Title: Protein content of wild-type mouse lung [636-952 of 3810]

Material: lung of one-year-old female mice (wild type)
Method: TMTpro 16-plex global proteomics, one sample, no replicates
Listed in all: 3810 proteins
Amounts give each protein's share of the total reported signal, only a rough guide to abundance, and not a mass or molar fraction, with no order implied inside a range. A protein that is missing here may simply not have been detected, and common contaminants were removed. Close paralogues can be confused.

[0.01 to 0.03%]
Aars1 Alanine--tRNA ligase, cytoplasmic
Aass Alpha-aminoadipic semialdehyde synthase, mitochondrial
Abcd3 ATP-binding cassette sub-family D member 3
Abce1 ATP-binding cassette sub-family E member 1
Acad10 Acyl-CoA dehydrogenase family member 10
Acad9 Complex I assembly factor ACAD9, mitochondrial
Acadsb Short/branched chain specific acyl-CoA dehydrogenase, mitochondrial
Acin1 Apoptotic chromatin condensation inducer in the nucleus
Acsl5 Long-chain-fatty-acid--CoA ligase 5
Acss1 Acetyl-coenzyme A synthetase 2-like, mitochondrial
Add3 Gamma-adducin
Adrm1 Proteasomal ubiquitin receptor ADRM1
Adsl Adenylosuccinate lyase
Adss2 Adenylosuccinate synthetase isozyme 2
Afdn Afadin
Ahsa1 Activator of 90 kDa heat shock protein ATPase homolog 1
Akr1b7 Aldo-keto reductase family 1 member B7
Alad Delta-aminolevulinic acid dehydratase
Alcam CD166 antigen
Anp32e Acidic leucine-rich nuclear phosphoprotein 32 family member E
Aoc3 Amine oxidase [copper-containing] 3
Ap1g1 AP-1 complex subunit gamma-1
Ap3d1 AP-3 complex subunit delta-1
Api5 Apoptosis inhibitor 5
Apob Apolipoprotein B-100
Arf2 ADP-ribosylation factor 2
Arhgap1 Rho GTPase-activating protein 1
Arpc1b Actin-related protein 2/3 complex subunit 1B
Arpc5 Actin-related protein 2/3 complex subunit 5
Arrb1 Beta-arrestin-1
Asah1 Acid ceramidase
Asph Aspartyl/asparaginyl beta-hydroxylase
Aspn Asporin
Atad3a ATPase family AAA domain-containing protein 3A
Atxn10 Ataxin-10
Bin1 Myc box-dependent-interacting protein 1
Bin2 Bridging integrator 2
Blmh Bleomycin hydrolase
Bphl Serine hydrolase BPHL
Bpnt1 3'(2'),5'-bisphosphate nucleotidase 1
Bzw1 eIF5-mimic protein 2
Ca4 Carbonic anhydrase 4
Cab39 Calcium-binding protein 39
Cacna2d1 Voltage-dependent calcium channel subunit alpha-2/delta-1
Calu Calumenin
Capza1 F-actin-capping protein subunit alpha-1
Cbr3 Carbonyl reductase [NADPH] 3
Cbx1 Chromobox protein homolog 1
Cd34 Hematopoietic progenitor cell antigen CD34
Cd47 Leukocyte surface antigen CD47
Cdc37 Hsp90 co-chaperone Cdc37
Cdh1 Cadherin-1
Cdh13 Cadherin-13
Cdh5 Cadherin-5
Cdv3 Protein CDV3
Cfi Complement factor I
Cfl2 Cofilin-2
Chchd3 MICOS complex subunit Mic19
Cisd1 CDGSH iron-sulfur domain-containing protein 1
Ckap4 Cytoskeleton-associated protein 4
Clip1 CAP-Gly domain-containing linker protein 1
Clybl Citramalyl-CoA lyase, mitochondrial
Cmpk1 UMP-CMP kinase
Cnn3 Calponin-3
Col3a1 Collagen alpha-1(III) chain
Comt Catechol O-methyltransferase
Cops2 COP9 signalosome complex subunit 2
Cops4 COP9 signalosome complex subunit 4
Coro1b Coronin-1B
Cpne1 Copine-1
Crip1 Cysteine-rich protein 1
Crk Adapter molecule crk
Csde1 Cold shock domain-containing protein E1
Ctbp1 C-terminal-binding protein 1
Ctnnd1 Catenin delta-1
Cttn Src substrate cortactin
Cyc1 Cytochrome c1, heme protein, mitochondrial
Cyfip1 Cytoplasmic FMR1-interacting protein 1
Cyrib CYFIP-related Rac1 interactor B
Dbnl Drebrin-like protein
Ddah2 Putative hydrolase DDAH2
Ddx17 Probable ATP-dependent RNA helicase DDX17
Dhx15 ATP-dependent RNA helicase DHX15
Dnaja2 DnaJ homolog subfamily A member 2
Dnpep Aspartyl aminopeptidase
Dpysl3 Dihydropyrimidinase-related protein 3
Dync1i2 Cytoplasmic dynein 1 intermediate chain 2
Dync1li1 Cytoplasmic dynein 1 light intermediate chain 1
Dync1li2 Cytoplasmic dynein 1 light intermediate chain 2
E0CYV9 Uncharacterized protein C4orf54 homolog
Echdc1 Ethylmalonyl-CoA decarboxylase
Eci2 Enoyl-CoA delta isomerase 2
Eftud2 116 kDa U5 small nuclear ribonucleoprotein component
Eif1ax Eukaryotic translation initiation factor 1A, X-chromosomal
Eif2s1 Eukaryotic translation initiation factor 2 subunit 1
Eif2s2 Eukaryotic translation initiation factor 2 subunit 2
Eif3c Eukaryotic translation initiation factor 3 subunit C
Eif3l Eukaryotic translation initiation factor 3 subunit L
Eif4a2 Eukaryotic initiation factor 4A-II
Eif4b Eukaryotic translation initiation factor 4B
Eif5 Eukaryotic translation initiation factor 5
Elavl1 ELAV-like protein 1
Elob Elongin-B
Emilin1 EMILIN-1
Eps15l1 Epidermal growth factor receptor substrate 15-like 1
Erlin2 Erlin-2
Erp44 Endoplasmic reticulum resident protein 44
Esyt2 Extended synaptotagmin-2
Etf1 Eukaryotic peptide chain release factor subunit 1
Ewsr1 RNA-binding protein EWS
F13a1 Coagulation factor XIII A chain
Flot2 Flotillin-2
Fmo3 Flavin-containing monooxygenase 3
Gars1 Glycine--tRNA ligase
Gart Trifunctional purine biosynthetic protein adenosine-3
Gbp2 Guanylate-binding protein 2
Gclm Glutamate--cysteine ligase regulatory subunit
Glg1 Golgi apparatus protein 1
Glo1 Lactoylglutathione lyase
Glrx3 Glutaredoxin-3
Gmfb Glia maturation factor beta
Gna13 Guanine nucleotide-binding protein subunit alpha-13
Gpd1l Glycerol-3-phosphate dehydrogenase 1-like protein
Gprc5a Retinoic acid-induced protein 3
Grpel1 GrpE protein homolog 1, mitochondrial
Gsr Glutathione reductase, mitochondrial
Gss Glutathione synthetase
Gstk1 Glutathione S-transferase kappa 1
Gstt1 Glutathione S-transferase theta-1
H1-0 Histone H1.0
H1-4 Histone H1.4
H2-K1 H-2 class I histocompatibility antigen, K-B alpha chain
H2az2 Histone H2A.V
H6pd GDH/6PGL endoplasmic bifunctional protein
Hdgfl2 Hepatoma-derived growth factor-related protein 2
Hk2 Hexokinase-2
Hmgcl Hydroxymethylglutaryl-CoA lyase, mitochondrial
Hnrnpa0 Heterogeneous nuclear ribonucleoprotein A0
Hnrnpa1 Heterogeneous nuclear ribonucleoprotein A1
Hopx Homeodomain-only protein
Hp Haptoglobin
Hsd17b10 3-hydroxyacyl-CoA dehydrogenase type-2
Iars2 Isoleucine--tRNA ligase, mitochondrial
Idh3g Isocitrate dehydrogenase [NAD] subunit gamma 1, mitochondrial
Idi1 Isopentenyl-diphosphate Delta-isomerase 1
Inhca Inhibitor of carbonic anhydrase
Ipo5 Importin-5
Itga3 Integrin alpha-3
Itga6 Integrin alpha-6
Kctd12 BTB/POZ domain-containing protein KCTD12
Khsrp Far upstream element-binding protein 2
Klc1 Kinesin light chain 1
Lama3 Laminin subunit alpha-3
Lars1 Leucine--tRNA ligase, cytoplasmic
Limch1 LIM and calponin homology domains-containing protein 1
Lims1 LIM and senescent cell antigen-like-containing domain protein 1
Lman1 Protein ERGIC-53
Lpp Lipoma-preferred partner homolog
Ltf Lactotransferrin
Lyn Tyrosine-protein kinase Lyn
Mccc1 Methylcrotonoyl-CoA carboxylase subunit alpha, mitochondrial
Megf6 Multiple epidermal growth factor-like domains protein 6
Mmut Methylmalonyl-CoA mutase, mitochondrial
Myef2 Myelin expression factor 2
Myo18a Unconventional myosin-XVIIIa
Myof Myoferlin
Nap1l4 Nucleosome assembly protein 1-like 4
Nars1 Asparagine--tRNA ligase, cytoplasmic
Naxd ATP-dependent (S)-NAD(P)H-hydrate dehydratase
Naxe NAD(P)H-hydrate epimerase
Nceh1 Neutral cholesterol ester hydrolase 1
Nckap1 Nck-associated protein 1
Ndufa7 NADH dehydrogenase [ubiquinone] 1 alpha subcomplex subunit 7
Ndufs2 NADH dehydrogenase [ubiquinone] iron-sulfur protein 2, mitochondrial
Nherf2 Na(+)/H(+) exchange regulatory cofactor NHE-RF2
Niban2 Protein Niban 2
Nipsnap3b Protein NipSnap homolog 3B
Nit2 Omega-amidase NIT2
Nme2 Nucleoside diphosphate kinase B
Nomo1 BOS complex subunit NOMO1
Nono Non-POU domain-containing octamer-binding protein
Nsfl1c NSFL1 cofactor p47
Nudc Nuclear migration protein nudC
Numa1 Nuclear mitotic apparatus protein 1
Oplah 5-oxoprolinase
Ostf1 Osteoclast-stimulating factor 1
P01864 Ig gamma-2A chain C region secreted form
Pa2g4 Proliferation-associated protein 2G4
Pafah1b1 Platelet-activating factor acetylhydrolase IB subunit beta
Paics Bifunctional phosphoribosylaminoimidazole carboxylase/phosphoribosylaminoimidazole succinocarboxamide synthetase
Pak2 Serine/threonine-protein kinase PAK 2
Palm Paralemmin-1
Pbdc1 Protein PBDC1
Pcbp2 Poly(rC)-binding protein 2
Pck2 Phosphoenolpyruvate carboxykinase [GTP], mitochondrial
Pcmt1 Protein-L-isoaspartate(D-aspartate) O-methyltransferase
Pdlim5 PDZ and LIM domain protein 5
Pgls 6-phosphogluconolactonase
Pgm5 Phosphoglucomutase-like protein 5
Pgp Glycerol-3-phosphate phosphatase
Pklr Pyruvate kinase PKLR
Plin1 Perilipin-1
Plpbp Pyridoxal phosphate homeostasis protein
Pon3 Serum paraoxonase/lactonase 3
Ppa1 Inorganic pyrophosphatase
Ppa2 Inorganic pyrophosphatase 2, mitochondrial
Ppid Peptidyl-prolyl cis-trans isomerase D
Ppp1r7 Protein phosphatase 1 regulatory subunit 7
Ppp5c Serine/threonine-protein phosphatase 5
Prkar1a cAMP-dependent protein kinase type I-alpha regulatory subunit
Prkcsh Glucosidase 2 subunit beta
Prmt1 Protein arginine N-methyltransferase 1
Prpf8 Pre-mRNA-processing-splicing factor 8
Prps2 Ribose-phosphate pyrophosphokinase 2
Prxl2a Peroxiredoxin-like 2A
Psip1 PC4 and SFRS1-interacting protein
Psma2 Proteasome subunit alpha type-2
Psmb1 Proteasome subunit beta type-1
Psmb3 Proteasome subunit beta type-3
Psmc6 26S proteasome regulatory subunit 10B
Psmd12 26S proteasome non-ATPase regulatory subunit 12
Psmd6 26S proteasome non-ATPase regulatory subunit 6
Ptges3 Prostaglandin E synthase 3
Ptma Prothymosin alpha
Ptpa Serine/threonine-protein phosphatase 2A activator
Pxn Paxillin
Qdpr Dihydropteridine reductase
Rab14 Ras-related protein Rab-14
Rab18 Ras-related protein Rab-18
Rab2a Ras-related protein Rab-2A
Rab35 Ras-related protein Rab-35
Rab6a Ras-related protein Rab-6A
Rad23a UV excision repair protein RAD23 homolog A
Rala Ras-related protein Ral-A
Raly RNA-binding protein Raly
Ranbp1 Ran-specific GTPase-activating protein
Ranbp2 E3 SUMO-protein ligase RanBP2
Rangap1 Ran GTPase-activating protein 1
Rars1 Arginine--tRNA ligase, cytoplasmic
Rbbp4 Histone-binding protein RBBP4
Rbbp9 Serine hydrolase RBBP9
Rbmx RNA-binding motif protein, X chromosome
Rbp1 Retinol-binding protein 1
Rhog Rho-related GTP-binding protein RhoG
Rnpep Aminopeptidase B
Rock2 Rho-associated protein kinase 2
Rpl3 Large ribosomal subunit protein uL3
Rpl9 Large ribosomal subunit protein uL6
Rplp2 Large ribosomal subunit protein P2
Rps12 Small ribosomal subunit protein eS12
Rps2 Small ribosomal subunit protein uS5
Rps3a Small ribosomal subunit protein eS1
Rps6 Small ribosomal subunit protein eS6
RTRAF RNA transcription, translation and transport factor protein
Ruvbl2 RuvB-like 2
S100a10 Protein S100-A10
S100a8 Protein S100-A8
Sacm1l Phosphatidylinositol-3-phosphatase SAC1
Samm50 Sorting and assembly machinery component 50 homolog
Sar1b Small COPII coat GTPase SAR1B
Sec23a Protein transport protein Sec23A
Septin4 Septin-4
Septin8 Septin-8
Serpina3m Serine protease inhibitor A3M
Set Protein SET
Sf3b1 Splicing factor 3B subunit 1
Sf3b3 Splicing factor 3B subunit 3
Sh3bgrl3 SH3 domain-binding glutamic acid-rich-like protein 3
Sh3glb1 Endophilin-B1
Skp1 S-phase kinase-associated protein 1
Slc25a11 Mitochondrial 2-oxoglutarate/malate carrier protein
Slc27a1 Long-chain fatty acid transport protein 1
Smarcc2 SWI/SNF complex subunit SMARCC2
Smc3 Structural maintenance of chromosomes protein 3
Snx1 Sorting nexin-1
Snx3 Sorting nexin-3
Sorbs2 Sorbin and SH3 domain-containing protein 2
Sqor Sulfide:quinone oxidoreductase, mitochondrial
Srsf3 Serine/arginine-rich splicing factor 3
Srsf7 Serine/arginine-rich splicing factor 7
Stom Stomatin
Strap Serine-threonine kinase receptor-associated protein
Stt3a Dolichyl-diphosphooligosaccharide--protein glycosyltransferase subunit STT3A
Stxbp3 Syntaxin-binding protein 3
Sub1 Activated RNA polymerase II transcriptional coactivator p15
Tars1 Threonine--tRNA ligase 1, cytoplasmic
Tecr Very-long-chain enoyl-CoA reductase
Tgfbi Transforming growth factor-beta-induced protein ig-h3
Thbd Thrombomodulin
Thop1 Thimet oligopeptidase
Timm44 Mitochondrial import inner membrane translocase subunit TIM44
Tmed10 Transmembrane emp24 domain-containing protein 10
Tmpo Lamina-associated polypeptide 2, isoforms alpha/zeta
Tnpo1 Transportin-1
Tpd52l2 Tumor protein D54
Tpp2 Tripeptidyl-peptidase 2
Tpr Nucleoprotein TPR
Trap1 Heat shock protein 75 kDa, mitochondrial
Trim28 Transcription intermediary factor 1-beta
Ttc38 Tetratricopeptide repeat protein 38
Tubb1 Tubulin beta-1 chain
Twf1 Twinfilin-1
U2af2 Splicing factor U2AF 65 kDa subunit
Uba2 SUMO-activating enzyme subunit 2
Ubap2l Ubiquitin-associated protein 2-like
Ube2l3 Ubiquitin-conjugating enzyme E2 L3
Ube2n Ubiquitin-conjugating enzyme E2 N
Ube2v1 Ubiquitin-conjugating enzyme E2 variant 1
Ubr4 E3 ubiquitin-protein ligase UBR4
Uso1 General vesicular transport factor p115
Usp14 Ubiquitin carboxyl-terminal hydrolase 14
Usp9x Ubiquitin carboxyl-terminal hydrolase 9X
Vapb Vesicle-associated membrane protein-associated protein B
Vtn Vitronectin
Xpnpep1 Xaa-Pro aminopeptidase 1
Zmpste24 CAAX prenyl protease 1 homolog
Zyx Zyxin